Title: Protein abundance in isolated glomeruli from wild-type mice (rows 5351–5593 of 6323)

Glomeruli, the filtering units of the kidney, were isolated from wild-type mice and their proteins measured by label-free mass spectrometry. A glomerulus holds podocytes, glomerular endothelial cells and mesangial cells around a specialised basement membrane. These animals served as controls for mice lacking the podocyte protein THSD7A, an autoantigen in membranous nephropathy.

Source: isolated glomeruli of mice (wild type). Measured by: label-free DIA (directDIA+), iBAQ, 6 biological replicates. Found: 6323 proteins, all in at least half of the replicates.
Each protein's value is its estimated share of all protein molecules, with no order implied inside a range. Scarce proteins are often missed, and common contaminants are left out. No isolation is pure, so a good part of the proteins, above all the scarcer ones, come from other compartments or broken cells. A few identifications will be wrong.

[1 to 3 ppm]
gene name	accession	name	usual location
Abcc1	O35379	Multidrug resistance-associated protein 1	cell membrane and basolateral cell membrane
Aplp1	Q03157	Amyloid beta precursor like protein 1	cell membrane and cytoplasm
Arfgef1	G3X9K3	Brefeldin A-inhibited guanine nucleotide-exchange protein 1	cytoplasm and perinuclear region
Bicd1	Q8BR07	Protein bicaudal D homolog 1	Golgi
Casz1	Q9CWL2	Zinc finger protein castor homolog 1	nucleus
Coq10a	A0A1W2P7J1	Coenzyme Q10A	
Ctu2	Q3U308	Cytoplasmic tRNA 2-thiolation protein 2	cytoplasm
Cwc25	Q9DBF7	Pre-mRNA-splicing factor CWC25 homolog	nucleus
Dyrk1b	Q9Z188	Dual specificity tyrosine-phosphorylation-regulated kinase 1B	nucleus and nucleolus
Fam98c	E9PYD1	Family with sequence similarity 98, member C	
Gusb	P12265	Beta-glucuronidase	lysosome and endoplasmic reticulum
Hecw2	Q6I6G8	E3 ubiquitin-protein ligase HECW2	cytoplasm and cytoskeleton
Hoxb5	P09079	Homeobox protein Hox-B5	nucleus
Il16	O54824	Pro-interleukin-16	secreted and cytoplasm
Kat5	Q8CHK4	Histone acetyltransferase KAT5	nucleus and chromosome
Kdm5a	Q3UXZ9	Lysine-specific demethylase 5A	nucleus and nucleolus
Klf3	Q60980	Krueppel-like factor 3	nucleus
Krit1	Q6S5J6	Krev interaction trapped protein 1	cytoplasm and cytoskeleton
Map3k6	Q9WTR2	Mitogen-activated protein kinase kinase kinase 6	
Mark4	Q8CIP4	MAP/microtubule affinity-regulating kinase 4	cytoplasm and cytoskeleton
Mrtfa	Q8K4J6	Myocardin-related transcription factor A	cytoplasm and nucleus
Msh6	P54276	DNA mismatch repair protein Msh6	nucleus and chromosome
Mtpap	Q9D0D3	Poly(A) RNA polymerase, mitochondrial	cytoplasm and mitochondrion
Nccrp1	G3X9C2	F-box only protein 50	cytoplasm
Nrm	Q8VC65	Nurim	nucleus
Nup188	Q6ZQH8	Nucleoporin NUP188	nucleus and nuclear pore complex
Oga	Q9EQQ9	Protein O-GlcNAcase	cytoplasm and nucleus
Pcf11	G3X9Z4	Pre-mRNA cleavage complex 2 protein Pcf11	nucleus
Ppp6r2	Q8R3Q2	Serine/threonine-protein phosphatase 6 regulatory subunit 2	cytoplasm
Rab3ip	Q68EF0	Rab-3A-interacting protein	cytoplasm and nucleus
Rsbn1l	D3Z0K6	Round spermatid basic protein 1-like	
Spred1	Q924S8	Sprouty-related, EVH1 domain-containing protein 1	cell membrane and membrane
Stx6	Q9JKK1	Syntaxin-6	Golgi and recycling endosome membrane
Tbk1	Q9WUN2	Serine/threonine-protein kinase TBK1	cytoplasm
Tcf7l1	Q9Z1J1	Transcription factor 7-like 1	nucleus
Tmt1b	Q9DD20	Thiol S-methyltransferase TMT1B	endoplasmic reticulum and lipid droplet
Tpp2	Q64514	Tripeptidyl-peptidase 2	cytoplasm and nucleus
Tsc1	Q9EP53	Hamartin	lysosome and cytoplasm
Ttc33	Q9D6K7	Tetratricopeptide repeat protein 33	
Ttc4	Q8R3H9	Tetratricopeptide repeat protein 4	nucleus and nucleoplasm
Ttc7b	E9Q6P5	Tetratricopeptide repeat protein 7B	cytoplasm and cytosol
Ubr1	O70481	E3 ubiquitin-protein ligase UBR1	cytoplasm and cytosol
Usp24	B1AY13	Ubiquitin carboxyl-terminal hydrolase 24	
Usp33	Q8R5K2	Ubiquitin carboxyl-terminal hydrolase 33	cytoplasm and perinuclear region
Vezf1	Q5SXC4	Vascular endothelial zinc finger 1	
Wdr83	Q9DAJ4	WD repeat domain-containing protein 83	cytoplasm and lysosome
Znf280d	Q68FE8	Zinc finger protein 280D	nucleus
Znf574	Q8BY46	Zinc finger protein 574	nucleus

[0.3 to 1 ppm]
gene	accession	description	usual location
9130023H24Rik	Q8BG98	RIKEN cDNA 9130023H24 gene	
A930007A09Rik	A0A668KM50	RIKEN cDNA A930007A09 gene	
Abcb6	Q9DC29	ATP-binding cassette sub-family B member 6	cell membrane and mitochondrion
Ace	P09470	Angiotensin-converting enzyme	cell membrane and cytoplasm
Actr8	Q8R2S9	Actin-related protein 8	nucleus and chromosome
Adamts16	Q69Z28	A disintegrin and metalloproteinase with thrombospondin motifs 16	secreted and extracellular space
Aen	Q9CZI9	Apoptosis-enhancing nuclease	nucleus and nucleolus
Afap1l1	Q8BZI0	Actin filament-associated protein 1-like 1	cytoplasm and cell projection
Afg2a	Q3UMC0	ATPase family gene 2 protein homolog A	cytoplasm and mitochondrion
Akt1	P31750	RAC-alpha serine/threonine-protein kinase	cytoplasm and nucleus
Anapc1	P53995	Anaphase-promoting complex subunit 1	
Ap1g2	O88512	AP-1 complex subunit gamma-like 2	Golgi and cytoplasmic vesicle membrane
Apc	Q61315	Adenomatous polyposis coli protein	cell junction and adherens junction
Arhgef10l	A2AWP8	Rho guanine nucleotide exchange factor 10-like protein	cytoplasm
Arhgef5	E9Q7D5	Rho guanine nucleotide exchange factor 5	nucleus and cytoplasm
Arid4a	F8VPQ2	AT-rich interactive domain-containing protein 4A	nucleus
Arl6ip5	Q8R5J9	PRA1 family protein 3	endoplasmic reticulum and cell membrane
Asxl2	Q8BZ32	Putative Polycomb group protein ASXL2	nucleus
Atp6v1b1	Q91YH6	V-type proton ATPase subunit B, kidney isoform	apical cell membrane and basolateral cell membrane
Atp7a	Q64430	Copper-transporting ATPase 1	Golgi and cell membrane
Bccip	Q9CWI3	BRCA2 and CDKN1A-interacting protein	nucleus and cytoplasm
Braf	P28028	Serine/threonine-protein kinase B-raf	nucleus and cytoplasm
Camkk2	Q8C078	Calcium/calmodulin-dependent protein kinase kinase 2	nucleus and cytoplasm
Camkmt	Q3U2J5	Calmodulin-lysine N-methyltransferase	cytoplasm and nucleus
Camsap3	Q80VC9	Calmodulin-regulated spectrin-associated protein 3	cytoplasm and cytoskeleton
Cand2	Q6ZQ73	Cullin-associated NEDD8-dissociated protein 2	nucleus
Cap2	Q9CYT6	Adenylyl cyclase-associated protein 2	cell membrane
Card6	E9PWH2	Caspase recruitment domain family, member 6	
Ccdc88a	Q5SNZ0	Girdin	cell membrane and cytoplasm
Cdk13	Q69ZA1	Cyclin-dependent kinase 13	nucleus
Cdk16	Q04735	Cyclin-dependent kinase 16	cytoplasm and cytoplasmic vesicle
Cdk19	Q8BWD8	Cyclin-dependent kinase 19	cytoplasm and perinuclear region
Cfb	P04186	Complement factor B	secreted and cell surface
Chd9	Q8BYH8	Chromodomain-helicase-DNA-binding protein 9	cytoplasm and nucleus
Ckm	P07310	Creatine kinase M-type	cytoplasm
Cntln	A2AM05	Centlein	cytoplasm and cytoskeleton
Cobl	Q5NBX1	Protein cordon-bleu	cell membrane and cytoplasm
Cog3	Q8CI04	Conserved oligomeric Golgi complex subunit 3	Golgi
Cog7	Q3UM29	Conserved oligomeric Golgi complex subunit 7	Golgi
Coq4	Q8BGB8	Ubiquinone biosynthesis protein COQ4 homolog, mitochondrial	mitochondrion
Coq8b	Q566J8	Atypical kinase COQ8B, mitochondrial	mitochondrion and cytoplasm
Cpeb2	Q812E0	Cytoplasmic polyadenylation element-binding protein 2	cytoplasm
Crebrf	Q8CDG5	CREB3 regulatory factor	nucleus
Cx3cl1	O35188	Fractalkine	cell membrane and secreted
Dapk1	Q80YE7	Death-associated protein kinase 1	
Dcaf13	Q6PAC3	DDB1- and CUL4-associated factor 13	nucleus and nucleolus
Dcp1b	Q3U564	mRNA-decapping enzyme 1B	cytoplasm and nucleus
Ddx20	Q9JJY4	Probable ATP-dependent RNA helicase DDX20	cytoplasm and nucleus
Dennd3	A2RT67	DENN domain-containing protein 3	cytoplasm
Dkk2	Q9QYZ8	Dickkopf-related protein 2	secreted
Dnajb14	Q149L6	DnaJ homolog subfamily B member 14	endoplasmic reticulum and nucleus
Dnajc21	E9Q8D0	DnaJ homolog subfamily C member 21	cytoplasm and nucleus
Dock10	Q8BZN6	Dedicator of cytokinesis protein 10	nucleus and cytoplasm
Dyrk1a	Q61214	Dual specificity tyrosine-phosphorylation-regulated kinase 1A	nucleus
Ehbp1	Q69ZW3	EH domain-binding protein 1	cytoplasm and membrane
Ehmt1	Q5DW34	Histone-lysine N-methyltransferase EHMT1	nucleus and chromosome
Eif4enif1	Q9EST3	Eukaryotic translation initiation factor 4E transporter	cytoplasm and nucleus
Emc4	Q9CZX9	ER membrane protein complex subunit 4	endoplasmic reticulum
Eno2	P17183	Gamma-enolase	cytoplasm and cell membrane
Exosc7	Q9D0M0	Exosome complex exonuclease RRP42	nucleus and nucleolus
Ezh1	P70351	Histone-lysine N-methyltransferase EZH1	nucleus
Fam8a1	Q3URQ4	Family with sequence similarity 8, member A1	
Farp2	Q91VS8	FERM, ARHGEF and pleckstrin domain-containing protein 2	
Fbxl15	Q91W61	F-box/LRR-repeat protein 15	cytoplasm
Ferry3	Q91YN0	FERRY endosomal RAB5 effector complex subunit 3	cytoplasm and early endosome
Filip1	Q9CS72	Filamin-A-interacting protein 1	cytoplasm and cytoskeleton
Fnta	Q61239	Protein farnesyltransferase/geranylgeranyltransferase type-1 subunit alpha	
Fry	E9Q8I9	Protein furry homolog	cytoplasm and cytoskeleton
Gemin5	Q8BX17	Gem-associated protein 5	nucleus and nucleoplasm
Gnpda2	Q9CRC9	Glucosamine-6-phosphate deaminase 2	cytoplasm
Gpat4	Q8K2C8	Glycerol-3-phosphate acyltransferase 4	endoplasmic reticulum
Gpcpd1	Q8C0L9	Glycerophosphocholine phosphodiesterase GPCPD1	cytoplasm and cytosol
Gpr179	E9PY61	G-protein coupled receptor 179	cell membrane and postsynaptic cell membrane
Gprasp1	Q5U4C1	G-protein coupled receptor-associated sorting protein 1	cytoplasm
Grk6	O70293	G protein-coupled receptor kinase 6	membrane
H2-Q10	P01898	H-2 class I histocompatibility antigen, Q10 alpha chain	membrane
Hacl1	Q9QXE0	2-hydroxyacyl-CoA lyase 1	peroxisome
Hdac6	Q9Z2V5	Protein deacetylase HDAC6	cytoplasm and cytoskeleton
Hmgxb4	Q80Y32	HMG box domain containing 4	
Ino80e	D3Z3H0	INO80 complex subunit E	
Ints1	Q6P4S8	Integrator complex subunit 1	nucleus
Ints7	Q7TQK1	Integrator complex subunit 7	nucleus and chromosome
Jmjd6	Q9ERI5	Bifunctional arginine demethylase and lysyl-hydroxylase JMJD6	nucleus and nucleoplasm
Kansl3	A2RSY1	KAT8 regulatory NSL complex subunit 3	nucleus and mitochondrion
Keap1	Q9Z2X8	Kelch-like ECH-associated protein 1	cytoplasm and nucleus
Kiaa2013	Q91X21	Uncharacterized protein KIAA2013	membrane
Kidins220	E9Q9B7	Kinase D-interacting substrate 220	
Kif26a	Q52KG5	Kinesin-like protein KIF26A	cytoplasm and cytoskeleton
Klk1	P15947	Kallikrein-1	
Kmt2a	P55200	Histone-lysine N-methyltransferase 2A	nucleus
Kng1	O08677	Kininogen-1	secreted and extracellular space
Las1l	A2BE28	Ribosomal biogenesis protein LAS1L	nucleus and nucleolus
Lonp2	Q9DBN5	Lon protease homolog 2, peroxisomal	peroxisome
Loxl2	P58022	Lysyl oxidase homolog 2	secreted and extracellular space
Lrig2	Q52KR2	Leucine-rich repeats and immunoglobulin-like domains protein 2	cell membrane and cytoplasm
Lsp1	P19973	Lymphocyte-specific protein 1	cell membrane
Map3k2	Q61083	Mitogen-activated protein kinase kinase kinase 2	cytoplasm and nucleus
Map3k5	O35099	Mitogen-activated protein kinase kinase kinase 5	cytoplasm and endoplasmic reticulum
Masp2	Q91WP0	Mannan-binding lectin serine protease 2	secreted
Mcm4	P49717	DNA replication licensing factor MCM4	nucleus and chromosome
Med16	Q6PGF3	Mediator of RNA polymerase II transcription subunit 16	nucleus
Megf8	P60882	Multiple epidermal growth factor-like domains protein 8	membrane
Mex3d	Q3UE17	RNA-binding protein MEX3D	cytoplasm and nucleus
Mfn1	Q811U4	Mitofusin-1	mitochondrion
Mgme1	Q9CXC3	Mitochondrial genome maintenance exonuclease 1	mitochondrion
Mon2	Q80TL7	Protein MON2 homolog	early endosome membrane
Mov10	P23249	Putative helicase MOV-10	cytoplasm and p-body
Mrpl10	Q3TBW2	Large ribosomal subunit protein uL10m	mitochondrion
Mrps27	Q8BK72	Small ribosomal subunit protein mS27	cytoplasm and mitochondrion
Mtnap1	Q6PIX9	Mitochondrial nucleoid-associated protein 1	mitochondrion
Myd88	P22366	Myeloid differentiation primary response protein MyD88	cytoplasm and nucleus
Myo5a	Q99104	Unconventional myosin-Va	
Myo9a	Q8C170	Unconventional myosin-IXa	membrane and cytoplasm
Naa25	Q8BWZ3	N-alpha-acetyltransferase 25, NatB auxiliary subunit	cytoplasm
Nadk2	Q8C5H8	NAD kinase 2, mitochondrial	mitochondrion
Nbn	Q9R207	Nibrin	nucleus and chromosome
Nckap5l	Q6GQX2	Nck-associated protein 5-like	cytoplasm and cytoskeleton
Ncoa1	P70365	Nuclear receptor coactivator 1	nucleus
Nectin3	Q9JLB9	Nectin-3	cell membrane and postsynaptic cell membrane
Nom1	Q3UFM5	Nucleolar MIF4G domain-containing protein 1	nucleus and nucleolus
Nsmce1	Q9D720	Non-structural maintenance of chromosomes element 1 homolog	nucleus and chromosome
Nsmce3	Q9CPR8	Non-structural maintenance of chromosomes element 3 homolog	cytoplasm and nucleus
Nsrp1	Q5NCR9	Nuclear speckle splicing regulatory protein 1	nucleus
Parp12	Q8BZ20	Protein mono-ADP-ribosyltransferase PARP12	nucleus and Golgi
Pcyt2	Q922E4	Ethanolamine-phosphate cytidylyltransferase	
Pdk3	Q922H2	[Pyruvate dehydrogenase (acetyl-transferring)] kinase isozyme 3, mitochondrial	mitochondrion
Pgghg	Q8BP56	Protein-glucosylgalactosylhydroxylysine glucosidase	
Pgs1	Q8BHF7	CDP-diacylglycerol--glycerol-3-phosphate 3-phosphatidyltransferase, mitochondrial	mitochondrion
Phax	Q9JJT9	Phosphorylated adapter RNA export protein	nucleus and nucleoplasm
Phf8	Q80TJ7	Histone lysine demethylase PHF8	nucleus and nucleolus
Phrf1	A6H619	PHD and RING finger domain-containing protein 1	
Pik3r1	P26450	Phosphatidylinositol 3-kinase regulatory subunit alpha	
Pip4k2b	Q80XI4	Phosphatidylinositol 5-phosphate 4-kinase type-2 beta	endoplasmic reticulum and cell membrane
Pitpnm2	Q6ZPQ6	Membrane-associated phosphatidylinositol transfer protein 2	endomembrane system and cytoplasm
Plekhg5	Q66T02	Pleckstrin homology domain-containing family G member 5	cytoplasm and perinuclear region
Pm20d1	Q8C165	N-fatty-acyl-amino acid synthase/hydrolase PM20D1	secreted
Ppcdc	Q8BZB2	Phosphopantothenoylcysteine decarboxylase	
Prag1	Q571I4	Inactive tyrosine-protein kinase PRAG1	cytoplasm and nucleus
Prickle2	Q80Y24	Prickle-like protein 2	nucleus
Q3UE31	Q3UE31	Uncharacterized protein KIAA0930 homolog	
Q5XFZ0	Q5XFZ0	UPF0711 protein C18orf21 homolog	
Q8VE95	Q8VE95	UPF0598 protein C8orf82 homolog	
Rab3gap2	Q8BMG7	Rab3 GTPase-activating protein non-catalytic subunit	cytoplasm and endoplasmic reticulum
Rab43	Q8CG50	Ras-related protein Rab-43	cytoplasmic vesicle and phagosome
Reps2	Q80XA6	RalBP1-associated Eps domain-containing protein 2	cytoplasm
Rfx3	P48381	Transcription factor RFX3	nucleus
Rif1	Q6PR54	Telomere-associated protein RIF1	nucleus and chromosome
Rnpc3	Q3UZ01	RNA-binding region-containing protein 3	nucleus
Rps6kc1	Q8BLK9	Ribosomal protein S6 kinase delta-1	cytoplasm and membrane
Samd4a	Q8CBY1	Protein Smaug homolog 1	cytoplasm and cell projection
Scgb1a1	Q06318	Uteroglobin	secreted
Sema3e	P70275	Semaphorin-3E	secreted
Slc23a1	Q9Z2J0	Solute carrier family 23 member 1	cell membrane
Slc26a1	P58735	Sulfate anion transporter 1	cell membrane and basolateral cell membrane
Slit3	Q9WVB4	Slit homolog 3 protein	secreted
Smpd2	O70572	Sphingomyelin phosphodiesterase 2	cell membrane
Snrnp48	Q9D361	U11/U12 small nuclear ribonucleoprotein 48 kDa protein	nucleus
Sox13	Q04891	Transcription factor SOX-13	nucleus and cytoplasm
Ssh3	Q8K330	Protein phosphatase Slingshot homolog 3	cytoplasm and cytoskeleton
Stag2	O35638	Cohesin subunit SA-2	nucleus and chromosome
Stat6	P52633	Signal transducer and transcription activator 6	cytoplasm and nucleus
Sugp1	Q8CH02	SURP and G-patch domain-containing protein 1	nucleus
Sumf1	Q8R0F3	Formylglycine-generating enzyme	endoplasmic reticulum
Synrg	Q5SV85	Synergin gamma	cytoplasm and cytosol
Tbrg4	Q91YM4	FAST kinase domain-containing protein 4	mitochondrion
Tcf25	Q8R3L2	Ribosome quality control complex subunit TCF25	nucleus and cytoplasm
Tor3a	Q9ER38	Torsin-3A	cytoplasm and endoplasmic reticulum
Tpcn1	Q9EQJ0	Two pore calcium channel protein 1	lysosome and endosome membrane
Trappc6b	Q9D289	Trafficking protein particle complex subunit 6B	Golgi and endoplasmic reticulum
Trmt1l	A2RSY6	tRNA (guanine(27)-N(2))-dimethyltransferase	nucleus and nucleolus
Trmt5	Q9D0C4	tRNA (guanine(37)-N(1))-methyltransferase	mitochondrion and nucleus
Tsc2	Q61037	Tuberin	lysosome and cytoplasm
Tsen54	Q8C2A2	tRNA-splicing endonuclease subunit Sen54	nucleus and nucleolus
Tspyl1	O88852	Testis-specific Y-encoded-like protein 1	nucleus and nucleolus
Ttyh2	Q3TH73	Protein tweety homolog 2	cell membrane
Tut4	B2RX14	Terminal uridylyltransferase 4	nucleus and cytoplasm
Uba7	Q9DBK7	Ubiquitin-like modifier-activating enzyme 7	cytoplasm and nucleus
Ube4b	Q9ES00	Ubiquitin conjugation factor E4 B	cytoplasm and nucleus
Ubr7	Q8BU04	Putative E3 ubiquitin-protein ligase UBR7	
Uimc1	Q5U5Q9	BRCA1-A complex subunit RAP80	nucleus
Usp25	P57080	Ubiquitin carboxyl-terminal hydrolase 25	cytoplasm and nucleus
Usp47	Q8BY87	Ubiquitin carboxyl-terminal hydrolase 47	cytoplasm
Usp54	Q8BL06	Ubiquitin carboxyl-terminal hydrolase 54	
Vegfd	P97946	Vascular endothelial growth factor D	secreted
Wdr73	Q9CWR1	Integrator complex assembly factor WDR73	cytoplasm and cytoskeleton
Xpnpep3	B7ZMP1	Xaa-Pro aminopeptidase 3	mitochondrion and cytoplasm
Xpo7	Q9EPK7	Exportin-7	cytoplasm and nucleus
Zbtb11	G5E8B9	Zinc finger and BTB domain-containing protein 11	nucleus and nucleolus
Zc3h7a	E9PWW6	Zinc finger CCCH type containing 7 A	
Zfp212	G3X8R7	Zinc finger protein 212	
Zfp334	A2A4U6	Zinc finger protein 334	
Zfp384	E9Q1A5	Zinc finger protein 384	
Zmym2	Q9CU65	Zinc finger MYM-type protein 2	nucleus
Znf143	O70230	Zinc finger protein 143	nucleus
Znf219	Q6IQX8	Zinc finger protein 219	nucleus